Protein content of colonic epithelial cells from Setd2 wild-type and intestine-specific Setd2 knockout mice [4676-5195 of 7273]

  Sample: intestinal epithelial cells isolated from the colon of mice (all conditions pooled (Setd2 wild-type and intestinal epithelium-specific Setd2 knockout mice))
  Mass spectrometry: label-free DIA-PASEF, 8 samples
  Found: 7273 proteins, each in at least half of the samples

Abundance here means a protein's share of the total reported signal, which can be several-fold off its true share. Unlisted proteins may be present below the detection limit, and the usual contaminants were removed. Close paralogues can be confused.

Gene	Abundance (ppm)	Seen in
Ntpcr	13	8/8
Noxa1	13	8/8
Wdr13	13	8/8
Enpp4	13	8/8
Gxylt1	13	8/8
Stat6	13	8/8
Gstp2	13	8/8
Tmem161a	13	8/8
Sap30l	13	8/8
Daglb	13	8/8
Smim24	13	8/8
Nmt2	13	8/8
Cyp27a1	13	8/8
Gle1	13	8/8
Eif2b2	13	8/8
Polr1g	13	8/8
Meak7	13	8/8
Sipa1l3	13	8/8
Cpne1	13	8/8
Ppp4r1	13	8/8
Fyco1	13	8/8
Anapc1	13	8/8
Mnat1	13	8/8
Nfkb2	13	8/8
Slc43a2	13	8/8
mt-Nd2	13	8/8
Cnot11	13	8/8
Ptdss1	13	8/8
Fam210b	13	8/8
Tk1	13	8/8
Leng9	13	8/8
Rcl1	13	8/8
Pde5a	13	8/8
Ankib1	13	8/8
Tex10	13	8/8
Kmt2d	13	8/8
Clasp2	13	8/8
Glipr2	13	8/8
Riox2	13	8/8
Metap1d	13	8/8
Carm1	13	8/8
Adam17	13	8/8
Gm2a	13	8/8
Thumpd3	13	8/8
Map3k20	13	8/8
Crip2	13	8/8
Tbce	13	8/8
Kdm2a	13	8/8
Phf2	13	8/8
Hmbs	13	8/8
Ctbs	13	8/8
Poglut3	13	8/8
Suz12	13	8/8
Wfs1	13	8/8
Cda	13	8/8
Smagp	13	8/8
Stx16	13	8/8
Glce	13	8/8
Phactr4	13	8/8
Uck1	13	8/8
Nubpl	13	8/8
Nbeal2	13	8/8
Nr2f6	13	8/8
Wdr75	13	8/8
Becn1	13	8/8
Cdkal1	13	8/8
Utp6	13	8/8
Cct6b	13	8/8
Mrpl42	13	8/8
LRWD1	13	8/8
Naa30	13	8/8
Usf1	13	8/8
Prr15	13	8/8
Apaf1	13	8/8
Klc1	13	8/8
Osbpl10	13	8/8
Vkorc1l1	13	8/8
Tysnd1	13	8/8
Synrg	13	8/8
Atg5	13	8/8
Cables1	13	8/8
Bptf	13	8/8
Scaf8	13	8/8
Abhd2	13	8/8
Tmem201	13	8/8
Postn	13	8/8
Fam241a	13	8/8
Grem1	13	8/8
Liph	13	8/8
Il18	13	8/8
Lsp1	13	8/8
Htt	13	8/8
Slc9a8	13	8/8
Casc3	13	8/8
Tpmt	13	8/8
Tmc5	13	8/8
Babam1	13	8/8
Stau1	13	8/8
Irf9	13	8/8
Cetn2	13	8/8
Uba7	13	8/8
Lratd2	13	8/8
Dennd10	12	8/8
Rap1gap	12	8/8
Ppfibp1	12	8/8
Dmac2l	12	8/8
Aamdc	12	8/8
Igkv8-24	12	8/8
Mafk	12	8/8
Osbpl2	12	8/8
Stambp	12	8/8
Gpr180	12	8/8
Sirt4	12	8/8
Map4k3	12	8/8
Nfx1	12	8/8
Rabgap1	12	8/8
Ncor1	12	8/8
Rpf1	12	8/8
Nt5c2	12	8/8
Snx27	12	8/8
Atm	12	8/8
Lrch1	12	8/8
Nudt9	12	8/8
Ppm1h	12	8/8
Map1lc3a	12	8/8
Fkbp9	12	8/8
Osbpl8	12	8/8
Nt5c3b	12	8/8
Spen	12	8/8
Dapk3	12	8/8
Nbn	12	8/8
Lrrc26	12	8/8
Mcl1	12	8/8
Vamp4	12	8/8
Pum2	12	8/8
Ptcd1	12	8/8
Uba5	12	8/8
Ppfia1	12	8/8
Ep400	12	8/8
Fermt3	12	8/8
Rhof	12	8/8
Rbbp9	12	8/8
Med25	12	8/8
Ptk2b	12	8/8
Slc35f5	12	8/8
Gtf2f2	12	8/8
Znf148	12	8/8
Rap1gap2	12	8/8
Rnaseh2a	12	8/8
Bmp2k	12	8/8
Tgfbi	12	8/8
Tesk2	12	8/8
Prorsd1	12	8/8
Itch	12	8/8
Agrn	12	8/8
Ugcg	12	8/8
Inpp1	12	8/8
Cracr2a	12	8/8
B3galt6	12	8/8
Pop7	12	8/8
Upf3b	12	8/8
Slc30a6	12	8/8
Nufip2	12	8/8
Lamc1	12	8/8
Txndc15	12	8/8
Trir	12	8/8
Cacfd1	12	7/8
Dhx8	12	8/8
B3GNT2	12	8/8
Abl1	12	8/8
Fnbp4	12	8/8
Mthfsl	12	8/8
Ubp1	12	8/8
Inppl1	12	8/8
Kdm1b	12	8/8
Pctp	12	8/8
Cdk6	12	8/8
Tcf25	12	8/8
Mcpt1	12	7/8
Nol8	12	8/8
Ppil4	12	8/8
Hectd1	12	8/8
Hbs1l	12	8/8
Pcm1	12	8/8
Alkbh7	12	8/8
Jpt1	12	8/8
Tubgcp2	12	8/8
Timm17a	12	8/8
Arhgef11	12	8/8
Gabarap	12	8/8
Washc1	12	8/8
Mtg1	12	8/8
Lmbrd2	12	8/8
Med6	12	8/8
Fads1	12	8/8
Ppp1r9b	12	8/8
Steep1	12	8/8
Nfrkb	12	8/8
Zmat2	12	8/8
Nt5e	12	8/8
Armh3	12	8/8
Dnajc9	12	8/8
Pno1	12	8/8
Pola2	12	8/8
Ldhb	12	8/8
Borcs6	12	8/8
Commd5	12	8/8
Psmg3	12	8/8
Fam83f	12	8/8
Ciao2b	12	8/8
Eif4e2	12	8/8
Ints8	12	8/8
Ube2g1	12	8/8
Hira	12	8/8
Toe1	12	8/8
Atg4b	12	8/8
Arhgap21	12	8/8
Rpap3	12	8/8
Raf1	12	8/8
B4galnt3	12	8/8
Cald1	12	8/8
Cdk12	12	8/8
Mrpl57	12	8/8
Gtf2a1	12	8/8
Hspg2	12	8/8
Smim8	12	8/8
Nrbp1	12	8/8
Clcn3	12	8/8
Rcn1	12	8/8
Lmbrd1	12	8/8
Txndc11	12	8/8
Hmga2	12	8/8
Tns1	12	8/8
Slc34a2	12	8/8
Inava	12	8/8
Yeats4	12	8/8
Rbmx2	12	8/8
Igkv8-30	12	8/8
Cnot7	12	8/8
Znf687	12	8/8
Ago1	12	8/8
Dnajc4	12	8/8
Pex6	12	8/8
Abitram	12	8/8
Cert1	12	8/8
Zranb2	12	8/8
Polr1a	12	8/8
Polr1h	12	8/8
Pum1	12	8/8
Wnk1	12	8/8
Ptprc	12	8/8
Gid8	12	8/8
Vps13d	12	8/8
Lrrc57	12	8/8
Cldnd1	12	8/8
Pcsk1n	12	8/8
Cnot3	12	8/8
Pcyt2	12	8/8
Mxd1	12	8/8
Ercc3	12	8/8
Atxn7l3b	12	8/8
Tbc1d4	11	8/8
Pter	11	8/8
Kif4	11	8/8
Herc2	11	8/8
Gmfg	11	8/8
Eif2ak3	11	8/8
Apc	11	8/8
Vps50	11	8/8
Ttc7a	11	8/8
C1d	11	4/8
Prelid3b	11	8/8
Mier1	11	8/8
Srbd1	11	8/8
Terf2	11	8/8
Snx14	11	8/8
Cops7b	11	8/8
Cc2d1a	11	8/8
Rnf126	11	8/8
Med13	11	8/8
Tmem259	11	8/8
Nop53	11	8/8
Best2	11	8/8
Nox1	11	8/8
Fbln1	11	8/8
Uxs1	11	8/8
Osbpl9	11	8/8
Rtp4	11	7/8
Grpel2	11	8/8
Med24	11	8/8
Ccdc86	11	8/8
Zhx2	11	8/8
Sfxn5	11	8/8
Trappc6b	11	8/8
Xpc	11	8/8
Col12a1	11	8/8
Ighv3-6	11	8/8
Pgghg	11	8/8
Mbnl3	11	8/8
Tbc1d2	11	8/8
Pxk	11	8/8
Ascc3	11	8/8
Slain2	11	8/8
Pdk4	11	8/8
Ppil3	11	8/8
Psme4	11	8/8
Arhgef26	11	8/8
Sipa1l1	11	8/8
Ear6	11	8/8
Mkrn1	11	8/8
Parp3	11	8/8
Zng1	11	8/8
Rrp15	11	8/8
Smim14	11	8/8
Ppp2r2d	11	8/8
Foxp1	11	8/8
Sgk2	11	8/8
Bin3	11	8/8
Gpc4	11	8/8
Prss3b	11	6/8
Rtf1	11	8/8
Capn9	11	8/8
Nsun6	11	8/8
Ankh	11	8/8
Mepce	11	8/8
Agl	11	8/8
Utp11	11	8/8
Prpf18	11	8/8
Pbxip1	11	8/8
Tbc1d13	11	8/8
Nkrf	11	8/8
Zcchc17	11	8/8
Pvr	11	8/8
Q3TQI7	11	8/8
Stard7	11	8/8
Chkb	11	8/8
Urb1	11	8/8
Elp3	11	8/8
Nudt3	11	8/8
Commd4	11	8/8
Cldn15	11	7/8
Bche	11	8/8
Hepacam2	11	8/8
Cdk2	11	8/8
Serinc1	11	8/8
Rwdd4	11	8/8
Zdhhc6	11	8/8
Ints11	11	8/8
Aatf	11	8/8
Ss18	11	8/8
Dpp9	11	8/8
Smap2	11	8/8
Pcid2	11	8/8
Shroom2	11	8/8
Chrac1	11	8/8
Mcub	11	8/8
Nras	11	8/8
Wdfy1	11	5/8
Tcea3	11	8/8
Mecom	11	8/8
Nqo2	11	8/8
Dhx36	11	8/8
Icmt	11	8/8
Pnpla2	11	8/8
Med20	11	8/8
Lum	11	8/8
Pphln1	11	7/8
Ctu1	11	8/8
Wdhd1	11	8/8
Pir	11	8/8
Ighg2c	11	7/8
Armc8	11	8/8
Tmem181a	11	8/8
Nbeal1	11	8/8
Yrdc	11	8/8
B3galt4	11	8/8
Szrd1	11	8/8
Ints12	11	8/8
Pex26	11	8/8
Igkv16-104	11	7/8
Nelfe	11	8/8
Smug1	11	8/8
Dmac2	11	8/8
Mios	11	8/8
Bcar1	11	8/8
Tmem94	11	8/8
Tmed1	11	8/8
Hebp2	11	8/8
Prkacb	11	8/8
Gca	11	8/8
Med12	11	8/8
Tor2a	11	8/8
Txndc9	11	8/8
COA4	11	8/8
Mtmr9	11	8/8
Snx13	11	8/8
Sp1	11	8/8
Med16	11	8/8
Srcap	11	8/8
Tigar	11	8/8
Wdr83	11	8/8
Aldh1l2	11	8/8
Rab3b	11	8/8
Sugp1	11	8/8
Exoc6b	11	8/8
Tsr2	11	8/8
Dnaaf10	11	8/8
Phip	11	8/8
Dab2ip	11	8/8
Sh2b1	11	8/8
Btd	11	8/8
Tmem192	11	8/8
Rabgef1	11	8/8
Prkd2	11	8/8
Hrg	11	8/8
Poglut2	11	8/8
Ctdp1	11	8/8
Kifc1	11	8/8
Pex11a	11	8/8
Wipi2	11	8/8
Ube2a	10	8/8
Rbm34	10	8/8
Plcl2	10	8/8
Dnmbp	10	8/8
Fam76a	10	8/8
Stxbp6	10	8/8
Trim33	10	8/8
Gpld1	10	8/8
Terf2ip	10	8/8
Pakap	10	8/8
Lman2l	10	8/8
Baz2b	10	8/8
Fam110c	10	8/8
Tns4	10	8/8
Pard3	10	8/8
Trmt1l	10	8/8
Sh3gl2	10	8/8
Pam	10	8/8
Med8	10	8/8
Cnksr1	10	8/8
Pus10	10	8/8
Cetn3	10	8/8
Spout1	10	8/8
B4gat1	10	8/8
Plscr3	10	8/8
Enoph1	10	8/8
Cmtm6	10	8/8
Naa40	10	8/8
Tmem143	10	8/8
Oas3	10	7/8
Taf5	10	8/8
Mfge8	10	8/8
Zmym2	10	8/8
Nmnat1	10	8/8
Gramd4	10	8/8
Ccny	10	8/8
Trappc12	10	8/8
Rell1	10	8/8
Cc2d1b	10	8/8
Brd8	10	8/8
Pgap3	10	8/8
Ercc2	10	8/8
Rbm4	10	8/8
Atp1a3	10	8/8
Pex13	10	8/8
Med15	10	8/8
Tor1b	10	8/8
Iglc2	10	8/8
Ehf	10	8/8
Clu	10	8/8
Stx18	10	8/8
Bcap29	10	8/8
Slu7	10	8/8
Suds3	10	8/8
Tubgcp3	10	8/8
Apbb1ip	10	8/8
Kdm6a	10	8/8
Raph1	10	8/8
Esco1	10	8/8
Thg1l	10	8/8
Klf3	10	8/8
Mtus1	10	8/8
Ighg2b	10	7/8
Alg6	10	8/8
Nagpa	10	8/8
Pi4k2a	10	8/8
Camlg	10	8/8
Akap7	10	8/8
Glrx2	10	8/8
Igkv6-13	10	8/8
Rabgap1l	10	8/8
Rbms2	10	8/8
Srd5a3	10	8/8
Cpeb4	10	8/8
Usp48	10	8/8
Pick1	10	8/8
Tmco3	10	8/8
Nosip	10	8/8
Arvcf	10	8/8
Brap	10	8/8
Clec2h	10	8/8
Cutc	10	8/8
Fbxo30	10	8/8
Cln6	10	8/8
Tom1l1	10	8/8
Pomgnt1	10	8/8
Tssc4	10	8/8
Gpam	10	8/8
Fnbp1l	10	8/8
Lpcat1	10	8/8
Sumf2	10	8/8
Dnajb2	10	8/8
Pex1	9.9	8/8
Pex11g	9.9	8/8
Elp2	9.9	8/8
Cyba	9.9	8/8
Rasa1	9.9	8/8
Celsr1	9.9	8/8
Caskin2	9.9	8/8
Dyrk1a	9.9	8/8